## Isocitrate dehydrogenase (idh-1) in Caenorhabditis elegans

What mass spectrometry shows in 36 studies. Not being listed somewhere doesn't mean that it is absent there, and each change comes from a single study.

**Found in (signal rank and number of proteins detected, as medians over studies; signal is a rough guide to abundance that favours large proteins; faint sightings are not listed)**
* larva; no. 35 of 3300 (1 study)
* dauer larva; no. 52 of 3100 (1 study)
* whole animal; no. 120 of 4300 (5 studies, 38 to 130)
* young adult; no. 98 of 3000 (4 studies, 46 to 170)
* whole body; no. 93 of 1800 (9 studies, middle half 41 to 140)
* L4 larva; no. 94 of 1700 (1 study)
* whole organism; no. 160 of 4100 (6 studies, 100 to 220)
* gonad; no. 130 of 2500 (1 study)
* adult worm; no. 120 of 2100 (1 study)
* whole body (Caenorhabditis elegans with Salmonella enterica); no. 47 of 320 (1 study)
* embryo; no. 120 of 1900 (1 study)
* intestine; no. 190 of 2100 (1 study)
* whole worm; no. 250 of 1400 (1 study)
* germline; no. 260 of 720 (1 study)

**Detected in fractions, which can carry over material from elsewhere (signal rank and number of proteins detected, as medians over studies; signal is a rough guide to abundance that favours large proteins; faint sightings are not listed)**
* whole-animal lysate, soluble fraction; no. 40 of 4000 (1 study)
* whole animal, insoluble fraction; no. 93 of 3900 (1 study)
* whole-animal lysate, insoluble fraction; no. 140 of 2700 (1 study)
* larva, soluble fraction; no. 150 of 790 (1 study)
* whole animal, polysomes; no. 320 of 2900 (1 study)

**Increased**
* insoluble fraction of lysate from non-synchronized hsp-17 deletion Caenorhabditis elegans heated at 37 °C; added Sip1 vs no added chaperone: 2.3x (n=4)

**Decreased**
* single whole adult Caenorhabditis elegans worms; adult day 10 vs adult day 1: 5.1x (n=10)
* single whole adult Caenorhabditis elegans worms; adult day 5 vs adult day 1: 1.5x (n=11)
* single whole adult Caenorhabditis elegans worms; adult day 10 vs adult day 5: 3.3x (n=10)
* whole L1 larvae of Caenorhabditis elegans (wild type N2); UV-B (60 mJ/cm2, 6 h) vs mock treatment: 1.5x (n=5)
* insoluble protein aggregates from Caenorhabditis elegans; day 6 vs day 0, wild type: 3x (n=3)
* whole adult C. elegans worms; day 15 vs day 1 of adulthood, wild type: 4.9x (n=4)
* whole adult Caenorhabditis elegans worms fed E. coli HT115; adult day 12 vs adult day 2, both control RNAi: 2.3x (n=5)

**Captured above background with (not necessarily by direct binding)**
* immunoprecipitates from wild-type Caenorhabditis elegans at day 5 of adulthood; anti-Lys48-linked polyubiquitin IP vs anti-FLAG control IP: 6.3x (n=3)
* TurboID proximity-labelling pull-downs from adult Caenorhabditis elegans; TurboID::PRG-1 pull-down vs TurboID::PIE-1 3'UTR control: 4.9x (n=3)
* TurboID proximity-labelling pull-downs from adult Caenorhabditis elegans; TurboID::NPP-14 pull-down vs TurboID::PIE-1 3'UTR control: 5.3x (n=3)